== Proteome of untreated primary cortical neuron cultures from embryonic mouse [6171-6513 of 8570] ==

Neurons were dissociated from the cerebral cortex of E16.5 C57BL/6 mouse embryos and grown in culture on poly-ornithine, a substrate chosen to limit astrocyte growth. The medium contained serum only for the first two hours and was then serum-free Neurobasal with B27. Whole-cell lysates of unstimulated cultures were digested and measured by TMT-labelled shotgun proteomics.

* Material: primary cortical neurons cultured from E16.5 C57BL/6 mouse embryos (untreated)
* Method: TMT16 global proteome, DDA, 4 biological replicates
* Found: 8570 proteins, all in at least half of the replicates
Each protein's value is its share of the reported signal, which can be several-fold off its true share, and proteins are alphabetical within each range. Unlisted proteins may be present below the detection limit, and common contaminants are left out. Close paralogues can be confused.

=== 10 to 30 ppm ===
* RIKEN cDNA 2310061I04 gene (2310061I04Rik)
* ATP-binding cassette subfamily G member 4 (Abcg4)
* Ankyrin repeat- and BTB/POZ domain-containing protein 3 (Abtb3)
* Lysophosphatidic acid phosphatase type 6 (Acp6)
* Long-chain-fatty-acid--CoA ligase ACSBG1 (Acsbg1)
* Activin receptor type-1 (Acvr1)
* Adenylate cyclase type 6 (Adcy6)
* Pituitary adenylate cyclase-activating polypeptide type I receptor (Adcyap1r1)
* Alpha-2A adrenergic receptor (Adra2a)
* AFG1-like ATPase (Afg1l)
* Angiogenic factor with G patch and FHA domains 1 (Aggf1)
* Dol-P-Glc:Glc(2)Man(9)GlcNAc(2)-PP-Dol alpha-1,2-glucosyltransferase (Alg10b)
* RNA demethylase ALKBH5 (Alkbh5)
* Anaphase-promoting complex subunit 4 (Anapc4)
* Ankyrin repeat domain-containing protein 11 (Ankrd11)
* Annexin A4 (Anxa4)
* AP-4 complex subunit beta-1 (Ap4b1)
* Amyloid beta precursor protein binding family B member 2 (Apbb2)
* DCC-interacting protein 13-beta (Appl2)
* Rho GTPase-activating protein 10 (Arhgap10)
* ADP-ribosylation factor-like protein 6 (Arl6)
* Aspartate beta-hydroxylase domain-containing protein 2 (Asphd2)
* Cyclic AMP-dependent transcription factor ATF-6 alpha (Atf6)
* Cysteine protease ATG4B (Atg4b)
* Ataxin 7-like 1 (Atxn7l1)
* Autism susceptibility gene 2 protein homolog (Auts2)
* Beta-2-microglobulin (B2m)
* Beta-1,4-galactosyltransferase 3 (B4galt3)
* RIKEN cDNA B630019K06 gene (B630019K06Rik)
* Protein BANP (Banp)
* Ubiquitin carboxyl-terminal hydrolase BAP1 (Bap1)
* Bromodomain adjacent to zinc finger domain protein 2A (Baz2a)
* BBSome complex member BBS4 (Bbs4)
* B-cell CLL/lymphoma 7 protein family member B (Bcl7b)
* BCL-6 corepressor (Bcor)
* Protein BEX2 (Bex2)
* BLOC-1-related complex subunit 6 (Borcs6)
* BRD8 domain containing (Brd8dc)
* C2 domain-containing protein 2 (C2cd2)
* Guanine nucleotide exchange factor C9orf72 homolog (C9orf72)
* Soluble calcium-activated nucleotidase 1 (Cant1)
* Calpain-1 catalytic subunit (Capn1)
* Carnosine N-methyltransferase (Carnmt1)
* E3 ubiquitin-protein ligase Hakai (Cbll1)
* Coiled-coil domain-containing protein 80 (Ccdc80)
* Coiled-coil domain-containing protein 97 (Ccdc97)
* CCN family member 3 (Ccn3)
* Cyclin-Y (Ccny)
* Cyclin-Y-like protein 1 (Ccnyl1)
* CD44 antigen (Cd44)
* Codanin-1 (Cdan1)
* Cyclin-dependent kinase 1 (Cdk1)
* Cyclin-dependent kinase 4 (Cdk4)
* Cyclin-dependent kinase 8 (Cdk8)
* CUGBP, Elav-like family member 5 (Celf5)
* Centrosomal protein of 135 kDa (Cep135)
* Centrosomal protein 43 (Cep43)
* Rab proteins geranylgeranyltransferase component A 2 (Chml)
* Probable cytosolic iron-sulfur protein assembly protein CIAO1 (Ciao1)
* Cytosolic iron-sulfur assembly component 2B (Ciao2b)
* CBY1-interacting BAR domain-containing protein 1 (Cibar1)
* H(+)/Cl(-) exchange transporter 4 (Clcn4)
* Centrobin (Cntrob)
* Cytochrome c oxidase assembly factor 6 homolog (Coa6)
* NADPH-dependent 3-demethoxyubiquinone 3-hydroxylase, mitochondrial (Coq7)
* Protoheme IX farnesyltransferase, mitochondrial (Cox10)
* Cathepsin Z (Ctsz)
* CWF19-like protein 2 (Cwf19l2)
* Cytochrome b5 reductase 4 (Cyb5r4)
* Cytochrome b-245 chaperone 1 (Cybc1)
* Dachshund homolog 2 (Dach2)
* Diacylglycerol lipase-beta (Daglb)
* Dendrin (Ddn)
* Probable ATP-dependent RNA helicase DDX28 (Ddx28)
* ATP-dependent RNA helicase DDX55 (Ddx55)
* Peroxisomal 2,4-dienoyl-CoA reductase [(3E)-enoyl-CoA-producing] (Decr2)
* Desumoylating isopeptidase 1 (Desi1)
* Diacylglycerol O-acyltransferase 1 (Dgat1)
* Putative pre-mRNA-splicing factor ATP-dependent RNA helicase DHX32 (Dhx32)
* Probable ATP-dependent RNA helicase DHX40 (Dhx40)
* Divergent protein kinase domain 1A (Dipk1a)
* Protein C-mannosyl-transferase DPY19L1 (Dpy19l1)
* Ribonuclease 3 (Drosha)
* Desmoplakin (Dsp)
* E3 ubiquitin-protein ligase DTX4 (Dtx4)
* Dual specificity tyrosine-phosphorylation-regulated kinase 2 (Dyrk2)
* Ethylmalonyl-CoA decarboxylase (Echdc1)
* Early growth response protein 1 (Egr1)
* Ectonucleoside triphosphate diphosphohydrolase 3 (Entpd3)
* Enhancer of polycomb homolog 2 (Epc2)
* Ephrin type-A receptor 10 (Epha10)
* Ephrin type-A receptor 6 (Epha6)
* Exosome complex component RRP40 (Exosc3)
* Exosome complex component RRP41 (Exosc4)
* Coagulation factor X (F10)
* Protein FAM151B (Fam151b)
* Membrane protein FAM174B (Fam174b)
* Protein FAM219A (Fam219a)
* Protein FAM32A (Fam32a)
* Protein FAM81A (Fam81a)
* F-box DNA helicase 1 (Fbh1)
* F-box only protein 2 (Fbxo2)
* Ferredoxin-2, mitochondrial (Fdx2)
* FLYWCH family member 2 (Flywch2)
* Protein FMC1 homolog (Fmc1)
* Protein farnesyltransferase subunit beta (Fntb)
* FAD-dependent oxidoreductase domain-containing protein 1 (Foxred1)
* Tissue alpha-L-fucosidase (Fuca1)
* GA-binding protein subunit beta-1 (Gabpb1)
* Galactocerebrosidase (Galc)
* Gigaxonin (Gan)
* Vitamin K-dependent gamma-carboxylase (Ggcx)
* Glycine dehydrogenase (decarboxylating), mitochondrial (Gldc)
* mRNA export factor GLE1 (Gle1)
* PRA1 family protein (Gm45208)
* Predicted gene, 55359 (Gm55359)
* Predicted gene, 56451 (Gm56451)
* Glucocorticoid modulatory element-binding protein 1 (Gmeb1)
* Guanine nucleotide-binding protein G(I)/G(S)/G(O) subunit gamma-5 (Gng5)
* EKC/KEOPS complex subunit GON7 (Gon7)
* Glypican-5 (Gpc5)
* Protein C10 (Grcc10)
* G protein-coupled receptor kinase 5 (Grk5)
* GTP-binding protein 10 (Gtpbp10)
* GTP-binding protein 8 (Gtpbp8)
* Hect domain and RLD 3 (Herc3)
* HIG1 domain family member 1A, mitochondrial (Higd1a)
* Iron-sulfur cluster co-chaperone protein HscB (Hscb)
* Inhibitor of Bruton tyrosine kinase (Ibtk)
* Intraflagellar transport protein 122 homolog (Ift122)
* Insulin-like growth factor-binding protein 3 (Igfbp3)
* Inverted formin-2 (Inf2)
* Inhibin beta A chain (Inhba)
* Integrator complex subunit 2 (Ints2)
* Integrator complex subunit 9 (Ints9)
* Interferon-stimulated 20 kDa exonuclease-like 2 (Isg20l2)
* Isochorismatase domain-containing protein 2A (Isoc2a)
* Probable JmjC domain-containing histone demethylation protein 2C (Jmjd1c)
* Transcription factor Jun (Jun)
* Potassium voltage-gated channel subfamily A member 2 (Kcna2)
* ATP-sensitive inward rectifier potassium channel 11 (Kcnj11)
* Potassium channel tetramerisation domain containing 2 (Kctd2)
* Lysine-specific demethylase 5A (Kdm5a)
* 3-ketodihydrosphingosine reductase (Kdsr)
* Dyslexia-associated protein KIAA0319 homolog (Kiaa0319)
* Kelch domain-containing protein 8B (Klhdc8b)
* Kelch-like protein 26 (Klhl26)
* Kelch-like 5 (Klhl5)
* Histone-lysine N-methyltransferase 2B (Kmt2b)
* Ragulator complex protein LAMTOR5 (Lamtor5)
* Xylosyl- and glucuronyltransferase LARGE1 (Large1)
* Protein LBH (Lbh)
* LETM1 domain-containing protein LETM2, mitochondrial (Letm2)
* Lipase maturation factor 2 (Lmf2)
* Leucine-rich repeat and fibronectin type-III domain-containing protein 2 (Lrfn2)
* Leucine-rich repeat-containing protein 14 (Lrrc14)
* Leucine-rich repeat-containing protein 75A (Lrrc75a)
* Volume-regulated anion channel subunit LRRC8C (Lrrc8c)
* Leucine-rich repeat transmembrane neuronal protein 1 (Lrrtm1)
* Leucine-rich repeat transmembrane neuronal protein 4 (Lrrtm4)
* U7 snRNA-associated Sm-like protein LSm11 (Lsm11)
* U6 snRNA-associated Sm-like protein LSm7 (Lsm7)
* Acyl-protein thioesterase 1 (Lypla1)
* Melanoma-associated antigen H1 (Mageh1)
* Mitogen-activated protein kinase kinase kinase 9 (Map3k9)
* Mitogen-activated protein kinase 14 (Mapk14)
* E3 ubiquitin-protein ligase MARCHF1 (Marchf1)
* Myc-associated zinc finger protein (Maz)
* Cell surface glycoprotein MUC18 (Mcam)
* DNA replication licensing factor MCM6 (Mcm6)
* Mediator of RNA polymerase II transcription subunit 16 (Med16)
* Mediator of RNA polymerase II transcription subunit 25 (Med25)
* Mediator of RNA polymerase II transcription subunit 27 (Med27)
* Mediator of RNA polymerase II transcription subunit 29 (Med29)
* RNA N(6)-adenosine-methyltransferase METTL16 (Mettl16)
* RNA-binding protein MEX3B (Mex3b)
* Ubiquitin carboxyl-terminal hydrolase MINDY-2 (Mindy2)
* Target of rapamycin complex subunit LST8 (Mlst8)
* MLX-interacting protein (Mlxip)
* Matrix metalloproteinase-16 (Mmp16)
* Motile sperm domain-containing protein 2 (Mospd2)
* Mpv17-like protein 2 (Mpv17l2)
* Large ribosomal subunit protein mL63 (Mrpl57)
* Small ribosomal subunit protein uS3m (Mrps24)
* DNA mismatch repair protein Msh3 (Msh3)
* Mitochondrial translation release factor in rescue (Mtrfr)
* Nuclear receptor coactivator 3 (Ncoa3)
* Negative elongation factor D (Nelfcd)
* Nuclear factor 1 A-type (Nfia)
* NHS actin remodeling regulator (Nhs)
* NHS-like protein 1 (Nhsl1)
* Nucleolar protein 4-like (Nol4l)
* N-acetylneuraminate lyase (Npl)
* tRNA (cytosine(72)-C(5))-methyltransferase NSUN6 (Nsun6)
* Netrin-3 (Ntn3)
* Cytosolic Fe-S cluster assembly factor NUBP2 (Nubp2)
* NudC domain-containing protein 1 (Nudcd1)
* Mitochondrial coenzyme A diphosphatase NUDT8 (Nudt8)
* Nucleoredoxin (Nxn)
* PAXIP1-associated glutamate-rich protein 1A (Pagr1a)
* Protocadherin gamma-C3 (Pcdhgc3)
* cGMP-inhibited 3',5'-cyclic phosphodiesterase 3A (Pde3a)
* High affinity cAMP-specific and IBMX-insensitive 3',5'-cyclic phosphodiesterase 8B (Pde8b)
* 6-phosphofructo-2-kinase/fructose-2,6-bisphosphatase 4 (Pfkfb4)
* GPI-N-acetylgalactosamine transferase PGAP4 (Pgap4)
* PiggyBac transposable element-derived protein 5 (Pgbd5)
* Phosphatidylinositol N-acetylglucosaminyltransferase subunit H (Pigh)
* GPI-anchor transamidase (Pigk)
* Phosphatidylinositol 4,5-bisphosphate 3-kinase catalytic subunit beta isoform (Pik3cb)
* Pleckstrin homology domain-containing family B member 2 (Plekhb2)
* DNA polymerase subunit gamma-1 (Polg)
* Periostin (Postn)
* Periphilin-1 (Pphln1)
* Protein phosphatase 1 regulatory inhibitor subunit 16B (Ppp1r16b)
* Serine/threonine-protein phosphatase 2A 56 kDa regulatory subunit alpha isoform (Ppp2r5a)
* Serine/threonine-protein phosphatase 4 regulatory subunit 4 (Ppp4r4)
* Protein phosphatase PTC7 homolog (Pptc7)
* Prostate tumor-overexpressed gene 1 protein homolog (Ptov1)
* tRNA pseudouridine(38/39) synthase (Pus3)
* PWWP domain containing 4A (Pwwp4a)
* Pygopus homolog 1 (Pygo1)
* Pygopus 2 (Pygo2)
* Uncharacterized protein C3orf38 homolog (Q3TTL0)
* Uncharacterized protein C3orf18 homolog (Q8BGK9)
* Ras-associating and dilute domain-containing protein (Radil)
* Retinoblastoma-like protein 2 (Rbl2)
* RNA-binding motif, single-stranded-interacting protein 1 (Rbms1)
* RNA 3'-terminal phosphate cyclase-like protein (Rcl1)
* Protein RER1 (Rer1)
* Regulator of G-protein signaling 13 (Rgs13)
* RAD50-interacting protein 1 (Rint1)
* E3 ubiquitin ligase Rnf121 (Rnf121)
* RING finger protein 150 (Rnf150)
* E3 ubiquitin ligase Rnf157 (Rnf157)
* E3 ubiquitin-protein ligase NRDP1 (Rnf41)
* Active regulator of SIRT1 (Rps19bp1)
* Small ribosomal subunit protein eS27 (Rps27)
* Ribosomal protein S6 kinase alpha-4 (Rps6ka4)
* Ribosomal protein S6 kinase-like 1 (Rps6kl1)
* Ras-related protein R-Ras (Rras)
* Rhotekin (Rtkn)
* Reticulon-4 receptor-like 1 (Rtn4rl1)
* Retinoic acid receptor RXR-beta (Rxrb)
* Protein SAAL1 (Saal1)
* Sterile alpha motif domain-containing protein 1 (Samd1)
* Sterile alpha motif domain-containing protein 12 (Samd12)
* Histone deacetylase complex subunit SAP30 (Sap30)
* Selenocysteine lyase (Scly)
* Transcriptional repressor scratch 1 (Scrt1)
* Syndecan-3 (Sdc3)
* Succinate dehydrogenase [ubiquinone] cytochrome b small subunit, mitochondrial (Sdhd)
* Selenoprotein W (Selenow)
* Semaphorin-4C (Sema4c)
* Semaphorin-6D (Sema6d)
* Sentrin-specific protease 8 (Senp8)
* Septin-8 (Septin8)
* Sestrin-3 (Sesn3)
* Histone-lysine N-methyltransferase SETD1B (Setd1b)
* SAGA-associated factor 29 (Sgf29)
* Sialate O-acetylesterase (Siae)
* Solute carrier family 22 member 17 (Slc22a17)
* Acetyl-coenzyme A transporter 1 (Slc33a1)
* CMP-sialic acid transporter (Slc35a1)
* Proton-associated sugar transporter A (Slc45a1)
* Large neutral amino acids transporter small subunit 2 (Slc7a8)
* SLIT and NTRK-like protein 1 (Slitrk1)
* SLIT and NTRK-like protein 2 (Slitrk2)
* Protein SLX4IP (Slx4ip)
* Structural maintenance of chromosomes protein 5 (Smc5)
* Small integral membrane protein 29 (Smim29)
* Small integral membrane protein 8 (Smim8)
* SPARC-related modular calcium-binding protein 1 (Smoc1)
* U11/U12 small nuclear ribonucleoprotein 48 kDa protein (Snrnp48)
* Small nuclear ribonucleoprotein Sm D3 (Snrpd3)
* Sorting nexin-17 (Snx17)
* Sorting nexin-24 (Snx24)
* Signal peptide peptidase-like 2B (Sppl2b)
* Serine palmitoyltransferase 1 (Sptlc1)
* CMP-N-acetylneuraminate-beta-1,4-galactoside alpha-2,3-sialyltransferase (St3gal3)
* Signal transducer and activator of transcription 3 (Stat3)
* STE20-related kinase adapter protein beta (Stradb)
* STAGA complex 65 subunit gamma (Supt7l)
* Small VCP/p97-interacting protein (Svip)
* Synaptogyrin-1 (Syngr1)
* Synaptopodin-2 (Synpo2)
* Chemokine-like protein TAFA-5 (Tafa5)
* Protein TANC1 (Tanc1)
* Transport and Golgi organization protein 6 homolog (Tango6)
* TatD DNase domain containing 2 (Tatdn2)
* TBC1 domain family member 7 (Tbc1d7)
* TATA-box-binding protein (Tbp)
* Transcription elongation factor, mitochondrial (Tefm)
* Alpha-globin transcription factor CP2 (Tfcp2)
* Rho guanine nucleotide exchange factor TIAM2 (Tiam2)
* Transmembrane 9 superfamily member 1 (Tm9sf1)
* Calcium load-activated calcium channel (Tmco1)
* Transmembrane emp24 domain-containing protein 3 (Tmed3)
* Complex I assembly factor TMEM126B, mitochondrial (Tmem126b)
* Transmembrane protein 178B (Tmem178b)
* Transmembrane protein 230 (Tmem230)
* Tumor necrosis factor alpha-induced protein 8-like protein 3 (Tnfaip8l3)
* Poly [ADP-ribose] polymerase tankyrase-2 (Tnks2)
* Mitochondrial import receptor subunit TOM6 homolog (Tomm6)
* DNA topoisomerase 2-binding protein 1 (Topbp1)
* Thiopurine S-methyltransferase (Tpmt)
* TRAF3-interacting protein 1 (Traf3ip1)
* Trafficking protein, kinesin binding 2 (Trak2)
* Translocating chain-associated membrane protein 1-like 1 (Tram1l1)
* Trafficking protein particle complex subunit 5 (Trappc5)
* Transient receptor potential cation channel subfamily M member 3 (Trpm3)
* TSC22 domain family protein 3 (Tsc22d3)
* Tetratricopeptide repeat protein 33 (Ttc33)
* Tumor suppressor candidate gene 1 protein homolog (Tusc1)
* Ubiquitin-associated domain-containing protein 2 (Ubac2)
* Ubiquitin-conjugating enzyme E2 D1 (Ube2d1)
* Ubinuclein-1 (Ubn1)
* Protein unc-119 homolog B (Unc119b)
* rRNA-processing protein UTP23 homolog (Utp23)
* Something about silencing protein 10 (Utp3)
* Vitrin (Vit)
* Vacuolar protein sorting-associated protein 26C (Vps26c)
* Vacuolar protein sorting-associated protein 72 homolog (Vps72)
* WD repeat-containing protein 19 (Wdr19)
* GATOR2 complex protein WDR24 (Wdr24)
* WD and tetratricopeptide repeats protein 1 (Wdtc1)
* WD repeat and SOCS box-containing protein 2 (Wsb2)
* WW domain-containing oxidoreductase (Wwox)
* Exportin-6 (Xpo6)
* Tyrosine-protein kinase Yes (Yes1)
* Zinc finger and BTB domain containing 16 (Zbtb16)
* Zinc finger and BTB domain-containing protein 7A (Zbtb7a)
* Zinc finger C3HC-type protein 1 (Zc3hc1)
* Zinc finger CCHC-type and RNA-binding motif-containing protein 1 (Zcrb1)
* Palmitoyltransferase ZDHHC3 (Zdhhc3)
* Zinc finger, C3H1-type containing (Zfc3h1)
* Zinc finger protein 948 (Zfp948)
* Zinc finger protein 22 (Znf22)
* Protein ZNF365 (Znf365)
* Zinc finger protein 629 (Znf629)
* Zinc finger protein 687 (Znf687)
* Zinc finger protein 768 (Znf768)
* Zinc finger HIT domain-containing protein 2 (Znhit2)
* Zinc finger and SCAN domain-containing protein 26 (Zscan26)